## Heat shock protein family A (Hsp70) member 8, pseudogene 23 (Hspa8-ps23), Rattus norvegicus [A0A8I6AQL9]

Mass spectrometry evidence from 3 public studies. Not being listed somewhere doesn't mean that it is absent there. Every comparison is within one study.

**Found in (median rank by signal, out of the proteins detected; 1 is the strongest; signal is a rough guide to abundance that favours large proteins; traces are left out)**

* bone marrow mesenchymal stromal cells; #120 of 7300 (1 study)
* skeletal muscle; #120 of 3400 (1 study)
* lung; #170 of 5100 (1 study)

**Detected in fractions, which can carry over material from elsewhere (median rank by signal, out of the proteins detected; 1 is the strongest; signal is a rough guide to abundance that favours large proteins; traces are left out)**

* liver, microsomes; #180 of 5400 (1 study)

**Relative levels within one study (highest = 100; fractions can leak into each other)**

* skeletal muscle 100, kidney 99, testis 60, lung 48

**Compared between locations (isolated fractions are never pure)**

* lung vs kidney — Rattus norvegicus — 2.2x lower (n=4)
* testis vs kidney — Rattus norvegicus — 1.6x lower (n=4)